SP_1161, acetoin dehydrogenase complex, E3 component, dihydrolipoamide dehydrogenase, Streptococcus pneumoniae [sp_1161]

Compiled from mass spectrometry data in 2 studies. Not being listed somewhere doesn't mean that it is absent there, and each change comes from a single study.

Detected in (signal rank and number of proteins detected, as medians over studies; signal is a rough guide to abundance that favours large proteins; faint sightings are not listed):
cultured cells — rank 270 of 1100 (2 studies, 160 to 380)

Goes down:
in vivo-mimicking metal medium (IVM-CDM) vs standard CDM [Streptococcus pneumoniae strain BHN100 cultured to exponential phase]: 1.6× (n=3)
in vivo-mimicking metal medium (IVM-CDM) vs standard CDM [Streptococcus pneumoniae strain BHN418 cultured to exponential phase]: 1.6× (n=3)